**Mus musculus Cenpq (Centromere protein Q) [Q9CPQ5]**

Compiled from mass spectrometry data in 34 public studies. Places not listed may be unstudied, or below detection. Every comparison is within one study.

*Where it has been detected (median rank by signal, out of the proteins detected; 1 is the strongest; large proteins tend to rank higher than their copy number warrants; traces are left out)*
* round spermatids [no. 2500 of 6100 (2 studies, 2100 to 3000)]
* hepatoma cells [no. 3300 of 8600 (1 study)]
* mini-oocytes [no. 3000 of 6000 (1 study)]
* pluripotent stem cells [no. 3400 of 7000 (1 study)]
* full-grown oocytes [no. 2800 of 4200 (1 study)]
* embryonic stem cells [no. 3600 of 6200 (8 studies, middle half 3300 to 3900)]
* B cells [no. 4000 of 7500 (1 study)]
* Neuro-2a cells [no. 4000 of 7200 (2 studies, 3200 to 4800)]
* mast cells [no. 3900 of 6600 (1 study)]
* CD8+ T cells [no. 4500 of 7400 (4 studies, 1400 to 4900)]
* IMG microglial cells [no. 4600 of 7300 (1 study)]
* blood progenitor cells [no. 4800 of 8300 (1 study)]
* embryo head [no. 4800 of 7400 (1 study)]
* testis [no. 5200 of 8400 (1 study)]
* ML-1 cells [no. 4800 of 7000 (1 study)]
* spermatocytes [no. 4800 of 7000 (1 study)]

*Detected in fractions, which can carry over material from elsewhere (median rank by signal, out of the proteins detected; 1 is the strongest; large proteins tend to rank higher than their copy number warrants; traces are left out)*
* pluripotent stem cells, chromatin [no. 1100 of 5600 (1 study)]
* embryonic stem cells, nucleus [no. 1600 of 6700 (1 study)]
* embryonic stem cells, chromatin [no. 1900 of 7900 (1 study)]

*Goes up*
* B cells purified from lymph nodes of adult C57BL/6 mice; anti-CD40 + IL-4 (40 h) vs naive: 2.8-fold (n=3)
* B cells purified from lymph nodes of adult C57BL/6 mice; anti-IgM (40 h) vs naive: 2.1-fold (n=3)
* B cells purified from lymph nodes of adult C57BL/6 mice; anti-IgM + anti-CD40 (40 h) vs naive: 2.1-fold (n=3)
* B cells purified from lymph nodes of adult C57BL/6 mice; anti-IgM + anti-CD40 + IL-4 (40 h) vs naive: 3.2-fold (n=3)
* B cells purified from lymph nodes of adult C57BL/6 mice; anti-IgM + IL-4 (40 h) vs naive: 3.9-fold (n=3)
* CD8+ T cells from wild-type mice; CD3/CD28 stimulation for 48 h vs not stimulated, Foxk1 knockout: 1.7-fold (n=4)
* mouse embryonic fibroblasts and early iPSC colonies during reprogramming with Yamanaka factors; CYLD-deficient vs wild-type, day 4 of reprogramming: 2.3-fold (n=3)
* mouse embryonic fibroblasts and early iPSC colonies during reprogramming with Yamanaka factors; day 3 vs day 0 of reprogramming, wild-type: 2.8-fold (n=3)
* allograft tumors of mouse melanoma cells grown in C57BL/6 mice; Ndufs4 knockout vs non-targeting control: 1.3-fold (n=4)
* sorted male germ cells from mouse testis; zygotene vs leptotene spermatocytes: 1.6-fold (n=3)

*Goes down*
* FACS-sorted blood progenitor cells from mice; GATA-2 -77 enhancer mutant vs wild type: 1.8-fold (n=3)
* EpCAM+ colonic epithelial cells sorted from distal colon of C57BL/6 mice; C. rodentium-attached vs non-attached cells, wild-type infection at 6 dpi: 1.4-fold (n=3)
* cultured primary mouse mast cells; IgE and IL-33 vs untreated: 2-fold (n=4)
* cultured primary mouse mast cells; IL-4 and IL-33 vs untreated: 2.2-fold (n=4)
* cultured primary mouse mast cells; IgE, IL-4 and IL-33 vs untreated: 3.1-fold (n=4)
* sorted male germ cells from mouse testis; round spermatids vs late diplotene spermatocytes: 1.7-fold (n=3)

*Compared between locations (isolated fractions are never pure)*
* mouse neural stem cells; nucleus vs whole cell input: 1.7-fold higher (n=4)